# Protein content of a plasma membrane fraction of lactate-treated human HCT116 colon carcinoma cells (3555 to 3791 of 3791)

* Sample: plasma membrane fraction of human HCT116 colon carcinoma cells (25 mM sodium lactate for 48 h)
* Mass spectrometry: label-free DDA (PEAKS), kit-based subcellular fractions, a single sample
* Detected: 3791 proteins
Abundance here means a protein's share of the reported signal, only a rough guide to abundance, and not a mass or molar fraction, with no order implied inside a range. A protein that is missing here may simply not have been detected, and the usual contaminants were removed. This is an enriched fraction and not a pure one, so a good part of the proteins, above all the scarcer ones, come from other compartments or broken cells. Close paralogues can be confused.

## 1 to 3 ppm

| gene | accession | known location |
| --- | --- | --- |
| AAK1 | Q2M2I8 | cell membrane and membrane |
| ABCC5 | O15440 | basolateral cell membrane and Golgi |
| ADPRS | Q9NX46 | nucleus and cytoplasm |
| AGO2 | Q9UKV8 | cytoplasm and p-body |
| ALDH3B1 | P43353 | cell membrane |
| ALDH3B2 | P48448 | lipid droplet |
| ARPP19 | P56211 | cytoplasm |
| ATG4B | Q9Y4P1 | cytoplasm and cytosol |
| BAD | Q92934 | mitochondrion and cytoplasm |
| BCS1L | Q9Y276 | mitochondrion |
| BDH2 | Q9BUT1 | cytoplasm |
| CASP3 | P42574 | cytoplasm |
| CASP7 | P55210 | cytoplasm and cytosol |
| CDC42BPG | Q6DT37 | cytoplasm |
| CEMIP2 | Q9UHN6 | cell membrane |
| CEP170 | Q5SW79 | cytoplasm and cytoskeleton |
| CHD5 | Q8TDI0 | nucleus and chromosome |
| CMSS1 | Q9BQ75 |  |
| DAGLB | Q8NCG7 | cell membrane |
| DHX38 | Q92620 | nucleus |
| DPCD | Q9BVM2 |  |
| EEA1 | Q15075 | cytoplasm and early endosome membrane |
| ETNK1 | Q9HBU6 | cytoplasm |
| FGFR1 | P11362 | cell membrane and nucleus |
| FTO | Q9C0B1 | nucleus and cytoplasm |
| GATAD2B | Q8WXI9 | nucleus and chromosome |
| GTF2A1 | P52655 | nucleus |
| GTPBP10 | A4D1E9 | nucleus and nucleolus |
| HEATR6 | Q6AI08 |  |
| IREB2 | P48200 | cytoplasm |
| LEO1 | Q8WVC0 | nucleus |
| LSM1 | O15116 | cytoplasm and p-body |
| MAPK3 | P27361 | cytoplasm and nucleus |
| MBD3 | O95983 | nucleus and chromosome |
| MCMBP | Q9BTE3 | nucleus |
| MIX23 | Q4VC31 |  |
| MORC2 | Q9Y6X9 | nucleus and cytoplasm |
| MRGBP | Q9NV56 | nucleus |
| MRPS33 | Q9Y291 | mitochondrion |
| MYL9 | P24844 | cytoplasm and cytoskeleton |
| NEDD4 | P46934 | cytoplasm and nucleus |
| NHLRC3 | Q5JS37 | secreted |
| NRBP1 | Q9UHY1 | cytoplasm and cell cortex |
| NT5DC2 | Q9H857 | cytoplasm |
| NUDCD3 | Q8IVD9 |  |
| NUP88 | Q99567 | nucleus and nuclear pore complex |
| OTUD4 | Q01804 | cytoplasm and nucleus |
| PCYT2 | Q99447 |  |
| PITPNA | Q00169 | cytoplasm and nucleus |
| PLPBP | O94903 |  |
| PMM2 | O15305 | cytoplasm |
| POLD2 | P49005 | nucleus |
| POLRMT | O00411 | mitochondrion |
| POMGNT2 | Q8NAT1 | endoplasmic reticulum |
| PPIL4 | Q8WUA2 | nucleus |
| PUM2 | Q8TB72 | cytoplasm and cytoplasmic granule |
| RAB20 | Q9NX57 | Golgi and cytoplasmic vesicle |
| RAB3A | P20336 | cytoplasm and cytosol |
| RANBP3 | Q9H6Z4 | cytoplasm and nucleus |
| RBMS2 | Q15434 | nucleus |
| RCOR1 | Q9UKL0 | nucleus |
| RCOR3 | Q9P2K3 | nucleus |
| RELA | Q04206 | nucleus and cytoplasm |
| RIN1 | Q13671 | cytoplasm and membrane |
| RNF214 | Q8ND24 |  |
| RPE | Q96AT9 |  |
| SAR1B | Q9Y6B6 | endoplasmic reticulum and Golgi |
| SETD3 | Q86TU7 | cytoplasm and nucleus |
| SETD7 | Q8WTS6 | nucleus and chromosome |
| SH2D4A | Q9H788 | cytoplasm |
| SIN3A | Q96ST3 | nucleus and nucleolus |
| SLC25A19 | Q9HC21 | mitochondrion |
| SLMAP | Q14BN4 | cell membrane and sarcolemma |
| SMAD4 | Q13485 | cytoplasm and nucleus |
| SMURF2 | Q9HAU4 | nucleus and cytoplasm |
| SMYD3 | Q9H7B4 | cytoplasm and nucleus |
| SNX4 | O95219 | early endosome membrane |
| SORBS3 | O60504 | cell junction and cytoplasm |
| TEFM | Q96QE5 | mitochondrion |
| TELO2 | Q9Y4R8 | cytoplasm and membrane |
| THYN1 | Q9P016 | nucleus |
| TIAM1 | Q13009 | cell junction and cell membrane |
| TK1 | P04183 | cytoplasm |
| TLN2 | Q9Y4G6 | cytoplasm and cell junction |
| TMEM259 | Q4ZIN3 | endoplasmic reticulum |
| TOR4A | Q9NXH8 | membrane |
| TYRO3 | Q06418 | cell membrane |
| UBE2G1 | P62253 |  |
| UNK | Q9C0B0 | cytoplasm |
| VAC14 | Q08AM6 | endosome membrane and microsome membrane |
| WWP2 | O00308 | nucleus |

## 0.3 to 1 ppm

| gene name | protein id | known location |
| --- | --- | --- |
| ABCA13 | Q86UQ4 | cytoplasmic vesicle membrane |
| ACAA2 | P42765 | mitochondrion |
| ACAD10 | Q6JQN1 |  |
| ACTBL2 | Q562R1 | cytoplasm and cytoskeleton |
| ADD3 | Q9UEY8 | cytoplasm and cytoskeleton |
| AKAP1 | Q92667 | mitochondrion |
| ALG12 | Q9BV10 | endoplasmic reticulum |
| ANKS1A | Q92625 | cytoplasm and cell projection |
| ARMT1 | Q9H993 |  |
| BCAT2 | O15382 | mitochondrion |
| C8orf82 | Q6P1X6 |  |
| CARMIL2 | Q6F5E8 | cytoplasm and cytoskeleton |
| CCDC90B | Q9GZT6 | mitochondrion |
| CCM2 | Q9BSQ5 | cytoplasm |
| CCZ1 | P86791 | lysosome |
| CCZ1B | P86790 | lysosome |
| CDC27 | P30260 | nucleus and cytoplasm |
| CDK4 | P11802 | cytoplasm and nucleus |
| CETN3 | O15182 | cytoplasm and cytoskeleton |
| CHDH | Q8NE62 | mitochondrion |
| CHTF18 | Q8WVB6 | nucleus |
| CHUK | O15111 | cytoplasm and nucleus |
| CLGN | O14967 | endoplasmic reticulum |
| CLIP2 | Q9UDT6 | cytoplasm and cytoskeleton |
| COIL | P38432 | nucleus and cajal body |
| COX8A | P10176 | mitochondrion |
| CPS1 | P31327 | mitochondrion and nucleus |
| CYP4F22 | Q6NT55 | endoplasmic reticulum and microsome membrane |
| DDX31 | Q9H8H2 | nucleus and nucleolus |
| DHX36 | Q9H2U1 | nucleus and cytoplasm |
| DNAJB4 | Q9UDY4 | cytoplasm and cell membrane |
| DNTTIP1 | Q9H147 | nucleus |
| DOHH | Q9BU89 |  |
| DPP9 | Q86TI2 | cytoplasm and cytosol |
| DPYSL3 | Q14195 | cytoplasm and cell projection |
| DRAP1 | Q14919 | nucleus |
| DSCC1 | Q9BVC3 | nucleus |
| ENSA | O43768 | cytoplasm |
| EPB41L4B | Q9H329 | cytoplasm and cell junction |
| EPHX2 | P34913 | cytoplasm and peroxisome |
| ESF1 | Q9H501 | nucleus and nucleolus |
| FAM210B | Q96KR6 | mitochondrion |
| FANCI | Q9NVI1 | nucleus and cytoplasm |
| FBXL18 | Q96ME1 |  |
| FHIP2A | Q5W0V3 |  |
| FNDC3B | Q53EP0 | membrane |
| FNTB | P49356 |  |
| FRYL | O94915 |  |
| GATAD2A | Q86YP4 | nucleus and chromosome |
| GMEB2 | Q9UKD1 | nucleus and cytoplasm |
| GMPPA | Q96IJ6 | cytoplasm |
| GOLGA3 | Q08378 | cytoplasm and Golgi |
| GTF2H4 | Q92759 | nucleus |
| GTSF1 | Q8WW33 | cytoplasm |
| HMGN3 | Q15651 | nucleus |
| HOOK1 | Q9UJC3 | cytoplasm and cytoskeleton |
| HPS6 | Q86YV9 | microsome membrane and cytoplasm |
| HSD17B7 | P56937 | endoplasmic reticulum |
| HSF1 | Q00613 | nucleus and cytoplasm |
| ILKAP | Q9H0C8 | cytoplasm |
| INPP1 | P49441 |  |
| INPPL1 | O15357 | cytoplasm and cytosol |
| INTS11 | Q5TA45 | nucleus and cytoplasm |
| INTS13 | Q9NVM9 | nucleus and cytoplasm |
| INTS7 | Q9NVH2 | nucleus and chromosome |
| KIF13B | Q9NQT8 | cytoplasm and cytoskeleton |
| KIFBP | Q96EK5 | cytoplasm and cytoskeleton |
| KLC3 | Q6P597 | cytoplasm and cytoskeleton |
| KLHDC4 | Q8TBB5 |  |
| LACTB | P83111 | mitochondrion |
| LIG1 | P18858 | nucleus |
| LONP2 | Q86WA8 | peroxisome |
| LZTS2 | Q9BRK4 | cytoplasm and cytoskeleton |
| MAP7D1 | Q3KQU3 | cytoplasm and cytoskeleton |
| MARK1 | Q9P0L2 | cell membrane and cytoplasm |
| MED17 | Q9NVC6 | nucleus |
| MED7 | O43513 | nucleus |
| MIEN1 | Q9BRT3 | cytoplasm and cytosol |
| MIOS | Q9NXC5 | lysosome |
| MRPS16 | Q9Y3D3 | mitochondrion |
| NAA20 | P61599 | cytoplasm and nucleus |
| NF2 | P35240 | cell projection and filopodium membrane |
| NKAP | Q8N5F7 | nucleus |
| NOA1 | Q8NC60 | mitochondrion |
| NQO2 | P16083 | cytoplasm |
| NTMT1 | Q9BV86 | nucleus |
| NUDT19 | A8MXV4 | peroxisome |
| PCCA | P05165 | mitochondrion |
| PPP4R1 | Q8TF05 |  |
| PPP4R2 | Q9NY27 | cytoplasm and cytoskeleton |
| PRAG1 | Q86YV5 | cytoplasm and cell junction |
| PRKCI | P41743 | cytoplasm and membrane |
| RAB27A | P51159 | membrane and melanosome |
| RAB27B | O00194 | membrane and late endosome |
| RAP1GDS1 | P52306 | cytoplasm and cytosol |
| RIMOC1 | A6NDU8 | cytoplasm and cytosol |
| RNF114 | Q9Y508 | cytoplasm and nucleus |
| RNF5 | Q99942 | cell membrane and mitochondrion |
| RPRD2 | Q5VT52 |  |
| RPS6KA3 | P51812 | nucleus and cytoplasm |
| SHANK2 | Q9UPX8 | apical cell membrane and cytoplasm |
| SIRT3 | Q9NTG7 | mitochondrion |
| SLC27A3 | Q5K4L6 | mitochondrion |
| SLC27A6 | Q9Y2P4 | cell membrane and sarcolemma |
| SPRED1 | Q7Z699 | cell membrane and membrane |
| SPTBN2 | O15020 | cytoplasm and cytoskeleton |
| SSH1 | Q8WYL5 | cytoplasm and cytoskeleton |
| SSH3 | Q8TE77 | cytoplasm and cytoskeleton |
| SUPT4H1 | P63272 | nucleus |
| SVIL | O95425 | cell membrane and cytoplasm |
| SWAP70 | Q9UH65 | cytoplasm and cell membrane |
| TAMM41 | Q96BW9 | mitochondrion |
| TIGAR | Q9NQ88 | cytoplasm and nucleus |
| TIMM10B | Q9Y5J6 | mitochondrion |
| TRIO | O75962 | cytoplasm and cell projection |
| TRRAP | Q9Y4A5 | nucleus |
| TRUB1 | Q8WWH5 | nucleus and cytoplasm |
| TSPYL1 | Q9H0U9 | nucleus and nucleolus |
| TTC27 | Q6P3X3 |  |
| TTC7B | Q86TV6 | cytoplasm and cytosol |
| TTMP | Q5BVD1 | endoplasmic reticulum and cell membrane |
| TWNK | Q96RR1 | mitochondrion |
| UBE4A | Q14139 | cytoplasm |
| WASHC2A | Q641Q2 | early endosome membrane and cell membrane |
| WDR44 | Q5JSH3 | cytoplasm and cytosol |
| XPR1 | Q9UBH6 | cell membrane |
| ZBTB7A | O95365 | nucleus |

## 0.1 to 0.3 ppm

| gene | protein id | known location |
| --- | --- | --- |
| ASCC2 | Q9H1I8 | nucleus |
| DVL1 | O14640 | cell membrane and cytoplasm |
| EHBP1 | Q8NDI1 | cytoplasm and membrane |
| FAM171A1 | Q5VUB5 | cell membrane |
| HELLS | Q9NRZ9 | nucleus |
| IRF2BP2 | Q7Z5L9 | cytoplasm and nucleus |
| JPH1 | Q9HDC5 | cell membrane and endoplasmic reticulum |
| KLC4 | Q9NSK0 | cytoplasm and cytoskeleton |
| NCAPH | Q15003 | nucleus and cytoplasm |
| PCDH1 | Q08174 | cell junction and cell membrane |
| PHF3 | Q92576 |  |
| SAMD1 | Q6SPF0 | nucleus and chromosome |
| TTI2 | Q6NXR4 |  |
| ULBP1 | Q9BZM6 | cell membrane and endoplasmic reticulum |
| WNK1 | Q9H4A3 | cytoplasm and nucleus |
| XPO4 | Q9C0E2 | cytoplasm and nucleus |

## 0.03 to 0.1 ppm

| symbol | protein id | known location |
| --- | --- | --- |
| CCNT1 | O60563 | nucleus |
| CDK7 | P50613 | nucleus and cytoplasm |
| IFIT5 | Q13325 | cell projection and ruffle membrane |